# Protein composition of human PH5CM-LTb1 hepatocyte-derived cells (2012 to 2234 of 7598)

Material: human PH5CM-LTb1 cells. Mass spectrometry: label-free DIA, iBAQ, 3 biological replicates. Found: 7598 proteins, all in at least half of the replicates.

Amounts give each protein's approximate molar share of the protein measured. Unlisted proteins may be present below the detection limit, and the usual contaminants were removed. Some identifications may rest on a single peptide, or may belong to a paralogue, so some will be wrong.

Superkiller complex protein 8 (SKIC8) [Q9GZS3]: 29 ppm; D-aminoacyl-tRNA deacylase 1 (DTD1) [Q8TEA8]: 29 ppm; Serine/threonine-protein kinase OSR1 (OXSR1) [O95747]: 29 ppm; EGF-like repeat and discoidin I-like domain-containing protein 3 (EDIL3) [O43854]: 29 ppm; Calponin-1 (CNN1) [P51911]: 29 ppm; Nuclear receptor 2C2-associated protein (NR2C2AP) [Q86WQ0]: 29 ppm; Glutaredoxin-related protein 5, mitochondrial (GLRX5) [Q86SX6]: 29 ppm; Replication factor C subunit 1 (RFC1) [P35251]: 29 ppm; NADH dehydrogenase [ubiquinone] 1 beta subcomplex subunit 2, mitochondrial (NDUFB2) [O95178]: 29 ppm, seen in 2 of 3; Exosome complex component CSL4 (EXOSC1) [Q9Y3B2]: 29 ppm; Ubiquitin carboxyl-terminal hydrolase 9X (USP9X) [Q93008]: 29 ppm; Transcription elongation factor A protein 2 (TCEA2) [Q15560]: 29 ppm; Dehydrogenase/reductase SDR family member 7B (DHRS7B) [Q6IAN0]: 29 ppm; Epidermal growth factor receptor (EGFR) [P00533]: 29 ppm; NADH dehydrogenase [ubiquinone] iron-sulfur protein 5 (NDUFS5) [O43920]: 29 ppm; Transcription elongation factor SPT4 (SUPT4H1) [P63272]: 28 ppm; WD repeat-containing protein 82 (WDR82) [Q6UXN9]: 28 ppm; RNA-binding protein 28 (RBM28) [Q9NW13]: 28 ppm; Deoxycytidine kinase (DCK) [P27707]: 28 ppm; Cdc42 effector protein 1 (CDC42EP1) [Q00587]: 28 ppm; Thymocyte nuclear protein 1 (THYN1) [Q9P016]: 28 ppm; V-type proton ATPase subunit D (ATP6V1D) [Q9Y5K8]: 28 ppm; Sepiapterin reductase (SPR) [P35270]: 28 ppm; Lanosterol synthase (LSS) [P48449]: 28 ppm; Keratinocyte-associated transmembrane protein 2 (KCT2) [Q8NC54]: 28 ppm; LEM domain-containing protein 2 (LEMD2) [Q8NC56]: 28 ppm; ATP synthase F(0) complex subunit k, mitochondrial (ATP5MK) [Q96IX5]: 28 ppm; Ribosomal RNA processing protein 1 homolog A (RRP1) [P56182]: 28 ppm; ATP-dependent 6-phosphofructokinase, muscle type (PFKM) [P08237]: 28 ppm.
Beta-2-syntrophin (SNTB2) [Q13425]: 28 ppm; Nuclear cap-binding protein subunit 1 (NCBP1) [Q09161]: 28 ppm; Cadherin-2 (CDH2) [P19022]: 28 ppm; TGF-beta receptor type-2 (TGFBR2) [P37173]: 28 ppm; Cytoplasmic FMR1-interacting protein 1 (CYFIP1) [Q7L576]: 28 ppm; Mitochondrial ribosome and complex I assembly factor AltMIEF1 (MIEF1) [L0R8F8]: 28 ppm; Cyclin-dependent kinase 4 (CDK4) [P11802]: 28 ppm; tRNA (adenine(58)-N(1))-methyltransferase non-catalytic subunit TRM6 (TRMT6) [Q9UJA5]: 28 ppm; THO complex subunit 1 (THOC1) [Q96FV9]: 28 ppm; Sister chromatid cohesion protein PDS5 homolog A (PDS5A) [Q29RF7]: 28 ppm; Golgi phosphoprotein 3 (GOLPH3) [Q9H4A6]: 28 ppm; Tricarboxylate transport protein, mitochondrial (SLC25A1) [P53007]: 28 ppm; NFATC2-interacting protein (NFATC2IP) [Q8NCF5]: 28 ppm; DnaJ homolog subfamily C member 2 (DNAJC2) [Q99543]: 28 ppm; UDP-N-acetylglucosamine--peptide N-acetylglucosaminyltransferase 110 kDa subunit (OGT) [O15294]: 28 ppm; U4/U6 small nuclear ribonucleoprotein Prp31 (PRPF31) [Q8WWY3]: 28 ppm; Coiled-coil domain-containing protein 25 (CCDC25) [Q86WR0]: 28 ppm; Kinesin-like protein KIF2A (KIF2A) [O00139]: 28 ppm; Succinate--CoA ligase [ADP/GDP-forming] subunit alpha, mitochondrial (SUCLG1) [P53597]: 28 ppm; Methylated-DNA--protein-cysteine methyltransferase (MGMT) [P16455]: 28 ppm; Transcription elongation factor SPT6 (SUPT6H) [Q7KZ85]: 28 ppm; Oligosaccharyltransferase complex subunit OSTC (OSTC) [Q9NRP0]: 28 ppm; Endophilin-B2 (SH3GLB2) [Q9NR46]: 28 ppm; Dynactin subunit 5 (DCTN5) [Q9BTE1]: 28 ppm; Phosphoglucomutase-1 (PGM1) [P36871]: 28 ppm; Dihydroorotate dehydrogenase (quinone), mitochondrial (DHODH) [Q02127]: 28 ppm; Regulator of G-protein signaling 10 (RGS10) [O43665]: 28 ppm; Constitutive coactivator of PPAR-gamma-like protein 1 (FAM120A) [Q9NZB2]: 28 ppm; Protein KRI1 homolog (KRI1) [Q8N9T8]: 28 ppm.
Aldehyde dehydrogenase, mitochondrial (ALDH2) [P05091]: 28 ppm; Zinc finger CCCH domain-containing protein 14 (ZC3H14) [Q6PJT7]: 28 ppm; Unhealthy ribosome biogenesis protein 2 homolog (URB2) [Q14146]: 28 ppm; Protein kish-A (TMEM167A) [Q8TBQ9]: 28 ppm; Lanosterol 14-alpha demethylase (CYP51A1) [Q16850]: 28 ppm; Rabankyrin-5 (ANKFY1) [Q9P2R3]: 28 ppm; Ribosome biogenesis protein WDR12 (WDR12) [Q9GZL7]: 28 ppm; RNA-binding protein 10 (RBM10) [P98175]: 27 ppm; Tubulin-specific chaperone E (TBCE) [Q15813]: 27 ppm; Transmembrane protein 230 (TMEM230) [Q96A57]: 27 ppm; AP-1 complex subunit sigma-1A (AP1S1) [P61966]: 27 ppm; Protein O-GlcNAcase (OGA) [O60502]: 27 ppm; Ras-related protein R-Ras2 (RRAS2) [P62070]: 27 ppm; Exosome complex component 10 (EXOSC10) [Q01780]: 27 ppm; CYFIP-related Rac1 interactor A (CYRIA) [Q9H0Q0]: 27 ppm; NADH dehydrogenase [ubiquinone] 1 alpha subcomplex subunit 9, mitochondrial (NDUFA9) [Q16795]: 27 ppm; Doublecortin domain-containing protein 2 (DCDC2) [Q9UHG0]: 27 ppm; Ubiquitin-conjugating enzyme E2 R1 (CDC34) [P49427]: 27 ppm; DNA primase large subunit (PRIM2) [P49643]: 27 ppm; Protein XRP2 (RP2) [O75695]: 27 ppm; Actin-binding protein WASF2 (WASF2) [Q9Y6W5]: 27 ppm; Integrin alpha-V (ITGAV) [P06756]: 27 ppm; N-terminal kinase-like protein (SCYL1) [Q96KG9]: 27 ppm; Nuclear pore complex protein Nup50 (NUP50) [Q9UKX7]: 27 ppm; DBIRD complex subunit ZNF326 (ZNF326) [Q5BKZ1]: 27 ppm; Mannose-1-phosphate guanylyltransferase catalytic subunit beta (GMPPB) [Q9Y5P6]: 27 ppm; Exosome complex component RRP46 (EXOSC5) [Q9NQT4]: 27 ppm; Condensin complex subunit 3 (NCAPG) [Q9BPX3]: 27 ppm; NADH dehydrogenase [ubiquinone] 1 alpha subcomplex subunit 13 (NDUFA13) [Q9P0J0]: 27 ppm.
E3 ubiquitin-protein ligase HUWE1 (HUWE1) [Q7Z6Z7]: 27 ppm; Nuclear pore complex protein Nup88 (NUP88) [Q99567]: 27 ppm; Plastin-1 (PLS1) [Q14651]: 27 ppm; Transcriptional repressor p66-alpha (GATAD2A) [Q86YP4]: 27 ppm; Heterogeneous nuclear ribonucleoprotein U-like protein 1 (HNRNPUL1) [Q9BUJ2]: 27 ppm; Erlin-1 (ERLIN1) [O75477]: 27 ppm; Dolichol-phosphate mannosyltransferase subunit 1 (DPM1) [O60762]: 27 ppm; Nuclear pore complex protein Nup107 (NUP107) [P57740]: 27 ppm; L-aminoadipate-semialdehyde dehydrogenase-phosphopantetheinyl transferase (AASDHPPT) [Q9NRN7]: 27 ppm; Peptidyl-prolyl cis-trans isomerase FKBP11 (FKBP11) [Q9NYL4]: 27 ppm; Peptidyl-prolyl cis-trans isomerase FKBP9 (FKBP9) [O95302]: 27 ppm; ORM1-like protein 2 (ORMDL2) [Q53FV1]: 27 ppm; Prostaglandin reductase 1 (PTGR1) [Q14914]: 27 ppm; Cleavage and polyadenylation specificity factor subunit 3 (CPSF3) [Q9UKF6]: 27 ppm; Spliceosome associated factor 3, U4/U6 recycling protein (SART3) [Q15020]: 27 ppm; Nuclear pore complex protein Nup133 (NUP133) [Q8WUM0]: 27 ppm; Down syndrome critical region protein 9 (DSCR9) [P59020]: 27 ppm, seen in 2 of 3; Syntaxin-binding protein 2 (STXBP2) [Q15833]: 27 ppm; La-related protein 4B (LARP4B) [Q92615]: 27 ppm; Rho GTPase-activating protein 17 (ARHGAP17) [Q68EM7]: 27 ppm; Methylthioribose-1-phosphate isomerase (MRI1) [Q9BV20]: 27 ppm; Exosome complex component RRP45 (EXOSC9) [Q06265]: 27 ppm; Large ribosomal subunit protein bL21m (MRPL21) [Q7Z2W9]: 27 ppm; Acyl-CoA (8-3)-desaturase (FADS1) [O60427]: 27 ppm; Notchless protein homolog 1 (NLE1) [Q9NVX2]: 27 ppm; Exportin-5 (XPO5) [Q9HAV4]: 27 ppm; Borealin (CDCA8) [Q53HL2]: 27 ppm; Male-enhanced antigen 1 (MEA1) [Q16626]: 27 ppm; Alpha-endosulfine (ENSA) [O43768]: 27 ppm.
AP-3 complex subunit beta-1 (AP3B1) [O00203]: 27 ppm; Protein numb homolog (NUMB) [P49757]: 27 ppm; Eukaryotic translation initiation factor 4E type 2 (EIF4E2) [O60573]: 27 ppm; CCR4-NOT transcription complex subunit 3 (CNOT3) [O75175]: 27 ppm; Nucleolar and spindle-associated protein 1 (NUSAP1) [Q9BXS6]: 27 ppm; Dimethyladenosine transferase (DIMT1) [Q9UNQ2]: 27 ppm; Coiled-coil domain-containing protein 134 (CCDC134) [Q9H6E4]: 27 ppm; Succinyl-CoA:3-ketoacid coenzyme A transferase 1, mitochondrial (OXCT1) [P55809]: 26 ppm; Gamma-soluble NSF attachment protein (NAPG) [Q99747]: 26 ppm; NEDD8-activating enzyme E1 regulatory subunit (NAE1) [Q13564]: 26 ppm; Small ribosomal subunit protein mS31 (MRPS31) [Q92665]: 26 ppm; Large ribosomal subunit protein mL53 (MRPL53) [Q96EL3]: 26 ppm; Vesicle transport through interaction with t-SNAREs homolog 1B (VTI1B) [Q9UEU0]: 26 ppm; Putative lipid scramblase CLPTM1 (CLPTM1) [O96005]: 26 ppm; Fermitin family homolog 2 (FERMT2) [Q96AC1]: 26 ppm; Ribulose-phosphate 3-epimerase (RPE) [Q96AT9]: 26 ppm; ADP-ribosylation factor GTPase-activating protein 2 (ARFGAP2) [Q8N6H7]: 26 ppm; Synaptophysin-like protein 1 (SYPL1) [Q16563]: 26 ppm; ATPase inhibitor, mitochondrial (ATP5IF1) [Q9UII2]: 26 ppm; Mannosyl-oligosaccharide glucosidase (MOGS) [Q13724]: 26 ppm; Oxygen-dependent coproporphyrinogen-III oxidase, mitochondrial (CPOX) [P36551]: 26 ppm; DNA-directed RNA polymerase II subunit RPB3 (POLR2C) [P19387]: 26 ppm; Phosphatidylinositol-binding clathrin assembly protein (PICALM) [Q13492]: 26 ppm; Autophagy-related protein 16-1 (ATG16L1) [Q676U5]: 26 ppm; Monofunctional C1-tetrahydrofolate synthase, mitochondrial (MTHFD1L) [Q6UB35]: 26 ppm; Inorganic pyrophosphatase 2, mitochondrial (PPA2) [Q9H2U2]: 26 ppm; Katanin p60 ATPase-containing subunit A1 (KATNA1) [O75449]: 26 ppm; Tetraspanin-3 (TSPAN3) [O60637]: 26 ppm; Active regulator of SIRT1 (RPS19BP1) [Q86WX3]: 26 ppm.
Coiled-coil domain-containing protein 12 (CCDC12) [Q8WUD4]: 26 ppm; Nucleobindin-1 (NUCB1) [Q02818]: 26 ppm; Forkhead box protein K1 (FOXK1) [P85037]: 26 ppm; Ras-related protein Rab-22A (RAB22A) [Q9UL26]: 26 ppm; SH2/SH3 adapter protein NCK1 (NCK1) [P16333]: 26 ppm; Adenylate kinase isoenzyme 5 (AK5) [Q9Y6K8]: 26 ppm; Rho guanine nucleotide exchange factor 1 (ARHGEF1) [Q92888]: 26 ppm; Fibronectin (FN1) [P02751]: 26 ppm; Phosphatidylinositol 4-kinase type 2-alpha (PI4K2A) [Q9BTU6]: 26 ppm; Leucine-rich repeat flightless-interacting protein 1 (LRRFIP1) [Q32MZ4]: 26 ppm; Vesicle transport protein SEC20 (BNIP1) [Q12981]: 26 ppm; Large ribosomal subunit protein mL44 (MRPL44) [Q9H9J2]: 26 ppm; Isovaleryl-CoA dehydrogenase, mitochondrial (IVD) [P26440]: 26 ppm; Protein S100-A4 (S100A4) [P26447]: 26 ppm; Sperm-associated antigen 7 (SPAG7) [O75391]: 26 ppm; Transcription and mRNA export factor ENY2 (ENY2) [Q9NPA8]: 26 ppm; Serine hydrolase BPHL (BPHL) [Q86WA6]: 26 ppm; COX assembly mitochondrial protein homolog (CMC1) [Q7Z7K0]: 26 ppm; Sigma intracellular receptor 2 (TMEM97) [Q5BJF2]: 26 ppm; Golgi SNAP receptor complex member 2 (GOSR2) [O14653]: 26 ppm; BRO1 domain-containing protein BROX (BROX) [Q5VW32]: 26 ppm; GRB10-interacting GYF protein 2 (GIGYF2) [Q6Y7W6]: 26 ppm; Caspase-3 (CASP3) [P42574]: 26 ppm; GTPase Era, mitochondrial (ERAL1) [O75616]: 26 ppm; E3 ubiquitin-protein ligase RNF181 (RNF181) [Q9P0P0]: 26 ppm; Exosome complex component RRP40 (EXOSC3) [Q9NQT5]: 26 ppm; PSME3-interacting protein (PSME3IP1) [Q9GZU8]: 26 ppm; Prolyl 4-hydroxylase subunit alpha-2 (P4HA2) [O15460]: 26 ppm; PDZ and LIM domain protein 4 (PDLIM4) [P50479]: 26 ppm.
Geranylgeranyl transferase type-2 subunit alpha (RABGGTA) [Q92696]: 26 ppm; Ribonuclease H2 subunit C (RNASEH2C) [Q8TDP1]: 26 ppm; Phosphoacetylglucosamine mutase (PGM3) [O95394]: 26 ppm; CCHC-type zinc finger nucleic acid binding protein (CNBP) [P62633]: 25 ppm; M-phase phosphoprotein 6 (MPHOSPH6) [Q99547]: 25 ppm; Multifunctional procollagen lysine hydroxylase and glycosyltransferase LH3 (PLOD3) [O60568]: 25 ppm; Prolyl 4-hydroxylase subunit alpha-1 (P4HA1) [P13674]: 25 ppm; Presequence protease, mitochondrial (PITRM1) [Q5JRX3]: 25 ppm; Porphobilinogen deaminase (HMBS) [P08397]: 25 ppm; ATP-binding cassette sub-family F member 3 (ABCF3) [Q9NUQ8]: 25 ppm; Periphilin-1 (PPHLN1) [Q8NEY8]: 25 ppm; Transmembrane 9 superfamily member 3 (TM9SF3) [Q9HD45]: 25 ppm; Laminin subunit beta-1 (LAMB1) [P07942]: 25 ppm; Protein SEC13 homolog (SEC13) [P55735]: 25 ppm; Glutathione S-transferase Mu 3 (GSTM3) [P21266]: 25 ppm; 5'-AMP-activated protein kinase catalytic subunit alpha-1 (PRKAA1) [Q13131]: 25 ppm; Hippocalcin-like protein 1 (HPCAL1) [P37235]: 25 ppm; Lysosomal acid glucosylceramidase (GBA1) [P04062]: 25 ppm; Tyrosine--tRNA ligase, mitochondrial (YARS2) [Q9Y2Z4]: 25 ppm; Serine/threonine-protein kinase 3 (STK3) [Q13188]: 25 ppm; Peptidyl-prolyl cis-trans isomerase FKBP5 (FKBP5) [Q13451]: 25 ppm; E3 ubiquitin-protein ligase PPP1R11 (PPP1R11) [O60927]: 25 ppm; Phostensin (PPP1R18) [Q6NYC8]: 25 ppm; Mitogen-activated protein kinase 14 (MAPK14) [Q16539]: 25 ppm; Heat shock 70 kDa protein 14 (HSPA14) [Q0VDF9]: 25 ppm; Large ribosomal subunit protein uL16m (MRPL16) [Q9NX20]: 25 ppm; Sorting and assembly machinery component 50 homolog (SAMM50) [Q9Y512]: 25 ppm; Galactose mutarotase (GALM) [Q96C23]: 25 ppm; Prefoldin subunit 6 (PFDN6) [O15212]: 25 ppm.
Gem-associated protein 5 (GEMIN5) [Q8TEQ6]: 25 ppm; Kinesin light chain 4 (KLC4) [Q9NSK0]: 25 ppm; Breast cancer anti-estrogen resistance protein 1 (BCAR1) [P56945]: 25 ppm; E3 ubiquitin-protein ligase RNF5 (RNF5) [Q99942]: 25 ppm; SLAIN motif-containing protein 2 (SLAIN2) [Q9P270]: 25 ppm; RNA polymerase II-associated protein 3 (RPAP3) [Q9H6T3]: 25 ppm; Serine palmitoyltransferase 1 (SPTLC1) [O15269]: 25 ppm; Protein phosphatase 1B (PPM1B) [O75688]: 25 ppm; Choline/ethanolaminephosphotransferase 1 (CEPT1) [Q9Y6K0]: 25 ppm; Craniofacial development protein 1 (CFDP1) [Q9UEE9]: 25 ppm; Large ribosomal subunit protein bL20m (MRPL20) [Q9BYC9]: 25 ppm; Nuclear factor NF-kappa-B p100 subunit (NFKB2) [Q00653]: 25 ppm; Microtubule-associated protein RP/EB family member 2 (MAPRE2) [Q15555]: 25 ppm; Glutaryl-CoA dehydrogenase, mitochondrial (GCDH) [Q92947]: 25 ppm; Small ribosomal subunit protein uS14m (MRPS14) [O60783]: 25 ppm; RNA guanine-N7 methyltransferase activating subunit (RAMAC) [Q9BTL3]: 25 ppm; Dolichyl-diphosphooligosaccharide--protein glycosyltransferase subunit STT3B (STT3B) [Q8TCJ2]: 25 ppm; Pseudouridylate synthase 7 homolog (PUS7) [Q96PZ0]: 25 ppm; NTF2-related export protein 1 (NXT1) [Q9UKK6]: 25 ppm; Disintegrin and metalloproteinase domain-containing protein 10 (ADAM10) [O14672]: 25 ppm.